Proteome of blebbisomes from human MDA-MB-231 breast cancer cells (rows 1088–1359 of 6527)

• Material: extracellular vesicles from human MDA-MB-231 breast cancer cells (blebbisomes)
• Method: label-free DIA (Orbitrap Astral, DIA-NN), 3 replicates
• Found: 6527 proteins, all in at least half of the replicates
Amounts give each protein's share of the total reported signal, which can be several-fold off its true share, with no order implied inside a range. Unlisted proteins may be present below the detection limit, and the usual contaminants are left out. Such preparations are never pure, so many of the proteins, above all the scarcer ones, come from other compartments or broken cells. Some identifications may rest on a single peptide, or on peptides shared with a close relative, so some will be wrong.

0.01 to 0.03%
gene,accession,known_location
AARS1,P49588,cytoplasm and nucleus
ABCC4,O15439,basolateral cell membrane and apical cell membrane
ABCE1,P61221,cytoplasm and mitochondrion
ACAA2,P42765,mitochondrion
ACSL5,Q9ULC5,mitochondrion and endoplasmic reticulum
ACTR1A,P61163,cytoplasm and cytoskeleton
ADAM17,P78536,cell membrane
ADAM9,Q13443,cell membrane and secreted
ADH5,P11766,cytoplasm
AHCYL1,O43865,endoplasmic reticulum and cytoplasm
AKR1B1,P15121,cytoplasm
ALDOC,P09972,
ALG8,Q9BVK2,endoplasmic reticulum
ANXA7,P20073,
AP3B1,O00203,cytoplasmic vesicle and clathrin-coated vesicle membrane
APEH,P13798,cytoplasm
APOE,P02649,secreted and extracellular space
APP,P05067,cell membrane and membrane
ARHGDIA,P52565,cytoplasm
ARHGEF2,Q92974,cytoplasm and cytoskeleton
ASAH1,Q13510,lysosome and secreted
ATIC,P31939,cytoplasm and cytosol
ATP13A3,Q9H7F0,recycling endosome membrane and early endosome membrane
BANF1,O75531,nucleus and chromosome
BCS1L,Q9Y276,mitochondrion
BZW1,Q7L1Q6,
CAND1,Q86VP6,cytoplasm and nucleus
CAP2,P40123,cell membrane
CAPN1,P07384,cytoplasm and cell membrane
CAPZA2,P47755,
CAV2,P51636,nucleus and cytoplasm
CBR1,P16152,cytoplasm
CCDC90B,Q9GZT6,mitochondrion
CCN1,O00622,secreted
CD320,Q9NPF0,cell membrane
CERS2,Q96G23,endoplasmic reticulum
CHMP1A,Q9HD42,cytoplasm and endosome membrane
CHMP2B,Q9UQN3,cytoplasm and cytosol
CHMP5,Q9NZZ3,cytoplasm and cytosol
CHP1,Q99653,nucleus and cytoplasm
CLPB,Q9H078,mitochondrion
CMC1,Q7Z7K0,mitochondrion
CMTM6,Q9NX76,cell membrane and early endosome membrane
CNDP2,Q96KP4,cytoplasm
CNN3,Q15417,
CNPY2,Q9Y2B0,endoplasmic reticulum
COPB2,P35606,cytoplasm and cytosol
COPG1,Q9Y678,cytoplasm and Golgi
COPS4,Q9BT78,cytoplasm and nucleus
COTL1,Q14019,cytoplasm and cytoskeleton
CSNK2B,P67870,nucleus
CTNND1,O60716,cell junction and adherens junction
CTSB,P07858,lysosome and melanosome
CTSZ,Q9UBR2,lysosome
CUL2,Q13617,nucleus
CYFIP1,Q7L576,cytoplasm and perinuclear region
CYP20A1,Q6UW02,membrane
DAGLB,Q8NCG7,cell membrane
DCTN1,Q14203,cytoplasm and cytoskeleton
DCXR,Q7Z4W1,membrane
DDB1,Q16531,cytoplasm and nucleus
DDX17,Q92841,nucleus and nucleolus
DDX54,Q8TDD1,nucleus and nucleolus
DERL2,Q9GZP9,endoplasmic reticulum
DHRS7,Q9Y394,endoplasmic reticulum
DHX9,Q08211,nucleus and nucleoplasm
DNAJB12,Q9NXW2,endoplasmic reticulum and nucleus
DNAJC3,Q13217,endoplasmic reticulum
DNAJC5,Q9H3Z4,cytoplasm and cytosol
DSG2,Q14126,cell membrane and cell junction
DST,Q03001,cytoplasm and cytoskeleton
ECI2,O75521,mitochondrion and peroxisome
ECSIT,Q9BQ95,cytoplasm and nucleus
EEF1E1,O43324,cytoplasm and cytosol
EFHD2,Q96C19,membrane raft
EIF2S2,P20042,cytoplasm and cytosol
ELMOD2,Q8IZ81,
ELOB,Q15370,nucleus
ELOVL1,Q9BW60,endoplasmic reticulum
EMC3,Q9P0I2,endoplasmic reticulum
EMC7,Q9NPA0,endoplasmic reticulum
EMC8,O43402,endoplasmic reticulum
ENDOD1,O94919,secreted
EPDR1,Q9UM22,lysosome and secreted
EPHB2,P29323,cell membrane and cell projection
EPRS1,P07814,cytoplasm and cytosol
ETFA,P13804,mitochondrion
FADS2,O95864,endoplasmic reticulum
FAM136A,Q96C01,
FAM3C,Q92520,secreted and cytoplasmic vesicle
FAT4,Q6V0I7,membrane
FEN1,P39748,nucleus and nucleolus
FZD2,Q14332,membrane and cell membrane
GLMP,Q8WWB7,lysosome
GLOD4,Q9HC38,mitochondrion
GLS,O94925,mitochondrion and cytoplasm
GNAQ,P50148,cell membrane and Golgi
GNG5,P63218,cell membrane
GNPDA1,P46926,cytoplasm
GRK6,P43250,membrane
H3C15,Q71DI3,nucleus and chromosome
HGS,O14964,cytoplasm and early endosome membrane
HK2,P52789,mitochondrion and cytoplasm
HLA-DPB1,P04440,cell membrane and endoplasmic reticulum
HLA-DRA,P01903,cell membrane and endoplasmic reticulum
HNRNPM,P52272,nucleus and nucleolus
HSP90AA4P,Q58FG1,cytoplasm
HSP90B2P,Q58FF3,
HSPA13,P48723,microsome and endoplasmic reticulum
HTRA2,O43464,mitochondrion and endoplasmic reticulum
IDE,P14735,cytoplasm and cytosol
IFI27L2,Q9H2X8,mitochondrion
IL6ST,P40189,cell membrane and secreted
IQGAP3,Q86VI3,
ITPR3,Q14573,endoplasmic reticulum and cytoplasmic vesicle
ITSN1,Q15811,endomembrane system and synapse
KIRREL1,Q96J84,cell membrane
KPNA3,O00505,cytoplasm and nucleus
KPNA6,O60684,
L1CAM,P32004,cell membrane and cell projection
LAP3,P28838,cytoplasm
LAPTM4A,Q15012,endomembrane system
LEMD2,Q8NC56,nucleus and cytoplasm
LMF2,Q9BU23,endoplasmic reticulum
LRRC8E,Q6NSJ5,cell membrane and endoplasmic reticulum
LSR,Q86X29,cell membrane and cell junction
LYN,P07948,cell membrane and nucleus
LYPLA1,O75608,cytoplasm and cell membrane
MACF1,Q9UPN3,cytoplasm and cytoskeleton
MAOA,P21397,mitochondrion
MAPK14,Q16539,cytoplasm and nucleus
MARS1,P56192,cytoplasm and cytosol
MCAT,Q8IVS2,mitochondrion
MCTS1,Q9ULC4,cytoplasm
MCU,Q8NE86,mitochondrion
ME2,P23368,mitochondrion
MRPL10,Q7Z7H8,mitochondrion
MRPL13,Q9BYD1,mitochondrion
MRPL3,P09001,mitochondrion
MRPL46,Q9H2W6,mitochondrion
MRPL52,Q86TS9,mitochondrion
MRPL55,Q7Z7F7,mitochondrion
MRPS28,Q9Y2Q9,mitochondrion
MT-ND2,P03891,mitochondrion
MT-ND4,P03905,mitochondrion
MTDH,Q86UE4,endoplasmic reticulum and nucleus
MTFP1,Q9UDX5,mitochondrion
NAP1L4,Q99733,nucleus and cytoplasm
NDUFA2,O43678,mitochondrion
NDUFAF4,Q9P032,mitochondrion and membrane
NDUFB2,O95178,mitochondrion
NDUFS5,O43920,mitochondrion
NFU1,Q9UMS0,mitochondrion and cytoplasm
NMT1,P30419,cytoplasm and cytosol
NOA1,Q8NC60,mitochondrion
NRP1,O14786,secreted and mitochondrion
NT5DC2,Q9H857,cytoplasm
NUDT5,Q9UKK9,nucleus
OAS2,P29728,cytoplasm and perinuclear region
ORMDL3,Q8N138,endoplasmic reticulum
P4HA1,P13674,endoplasmic reticulum
PAM16,Q9Y3D7,mitochondrion
PCMT1,P22061,cytoplasm and cytosol
PCNA,P12004,nucleus
PIGS,Q96S52,endoplasmic reticulum
PIGT,Q969N2,endoplasmic reticulum
PLAU,P00749,secreted
PLOD1,Q02809,rough endoplasmic reticulum membrane
PLSCR1,O15162,cell membrane and nucleus
PLXNA1,Q9UIW2,cell membrane
PMPCB,O75439,mitochondrion
POR,P16435,endoplasmic reticulum
PPME1,Q9Y570,
PPP2R5D,Q14738,cytoplasm and nucleus
PPP6R3,Q5H9R7,cytoplasm and nucleus
PPT1,P50897,lysosome and secreted
PRKAR1A,P10644,cell membrane
PRKCA,P17252,cytoplasm and cell membrane
PRKDC,P78527,nucleus and nucleolus
PSMC4,P43686,cytoplasm and nucleus
PSMC5,P62195,cytoplasm and nucleus
PSMD12,O00232,
PSMF1,Q92530,cytoplasm and endoplasmic reticulum
PTBP1,P26599,nucleus
PTGES3,Q15185,cytoplasm
PTK7,Q13308,membrane and cell junction
PTPA,Q15257,cytoplasm and nucleus
PTPRF,P10586,membrane
PTPRM,P28827,cell membrane
PTRH2,Q9Y3E5,mitochondrion
QSOX2,Q6ZRP7,membrane and secreted
RAB13,P51153,cell membrane and cytoplasmic vesicle membrane
RAB22A,Q9UL26,endosome membrane and cell membrane
RAB32,Q13637,mitochondrion and cytoplasmic vesicle
RAB3GAP1,Q15042,cytoplasm and endoplasmic reticulum
RAB8A,P61006,cell membrane and Golgi
RAB9A,P51151,cell membrane and endoplasmic reticulum
RALA,P11233,cell membrane and cleavage furrow
RDX,P35241,cell membrane and cytoplasm
REXO2,Q9Y3B8,mitochondrion and cytoplasm
RNF167,Q9H6Y7,lysosome and endosome membrane
RNPEP,Q9H4A4,secreted
RPL23,P62829,cytoplasm
RPL27,P61353,cytoplasm and cytosol
RPS10,P46783,cytoplasm and nucleus
RPS11,P62280,cytoplasm and nucleus
RRM2,P31350,cytoplasm and nucleus
RTN3,O95197,endoplasmic reticulum and Golgi
SCO1,O75880,mitochondrion
SDC1,P18827,membrane and secreted
SEC22B,O75396,endoplasmic reticulum and Golgi
SEC23B,Q15437,cytoplasmic vesicle and copii-coated vesicle membrane
SEC23IP,Q9Y6Y8,cytoplasmic vesicle and copii-coated vesicle membrane
SEC61G,P60059,endoplasmic reticulum
SET,Q01105,cytoplasm and cytosol
SF3B1,O75533,nucleus
SH3BGRL3,Q9H299,cytoplasm and cytosol
SKP1,P63208,
SLC25A20,O43772,mitochondrion
SLC27A4,Q6P1M0,endoplasmic reticulum
SLC38A2,Q96QD8,cell membrane
SLIT1,O75093,secreted
SMAGP,Q0VAQ4,cell membrane and cytoplasmic vesicle membrane
SMC4,Q9NTJ3,nucleus and cytoplasm
SMG1,Q96Q15,nucleus and cytoplasm
SND1,Q7KZF4,cytoplasm and nucleus
SNRPB,P14678,cytoplasm and cytosol
SNX1,Q13596,endosome membrane and Golgi
SNX12,Q9UMY4,membrane
SPINT2,O43291,cell membrane and cytoplasm
SPPL2B,Q8TCT7,cell membrane and Golgi
SPR,P35270,cytoplasm
SRSF3,P84103,nucleus and cytoplasm
SRSF7,Q16629,nucleus and cytoplasm
STX4,Q12846,cell membrane and cell projection
STX7,O15400,early endosome membrane
SUB1,P53999,nucleus
SUCLG1,P53597,mitochondrion
SYNJ2BP,P57105,mitochondrion
TAP2,Q03519,endoplasmic reticulum
TAX1BP1,Q86VP1,cytoplasm and mitochondrion
TCIRG1,Q13488,membrane
TFG,Q92734,endoplasmic reticulum
TGFBR2,P37173,cell membrane and membrane raft
TIMM10,P62072,mitochondrion
TIMM21,Q9BVV7,mitochondrion
TMED1,Q13445,cell membrane and endoplasmic reticulum
TMEM104,Q8NE00,membrane
TMEM223,A0PJW6,mitochondrion
TMEM50A,O95807,membrane
TMEM63B,Q5T3F8,cell membrane and endoplasmic reticulum
TMEM97,Q5BJF2,rough endoplasmic reticulum membrane and nucleus
TOLLIP,Q9H0E2,cytoplasm and endosome
TOMM5,Q8N4H5,mitochondrion
TOR4A,Q9NXH8,membrane
TPD52L2,O43399,
TRIO,O75962,cytoplasm and cell projection
TRMT10C,Q7L0Y3,mitochondrion
TSR1,Q2NL82,nucleus and nucleolus
TST,Q16762,mitochondrion
TTN,Q8WZ42,cytoplasm and nucleus
TUBB3,Q13509,cytoplasm and cytoskeleton
UBE2I,P63279,nucleus and cytoplasm
UBE2M,P61081,
UBR4,Q5T4S7,cytoplasm and cytoskeleton
UBTD1,Q9HAC8,
USP14,P54578,cytoplasm and cell membrane
USP9X,Q93008,cytoplasm and cytosol
VAMP8,Q9BV40,lysosome and early endosome membrane
VPS4A,Q9UN37,late endosome membrane and midbody
WBP2,Q969T9,cytoplasm and nucleus
XRCC5,P13010,nucleus and nucleolus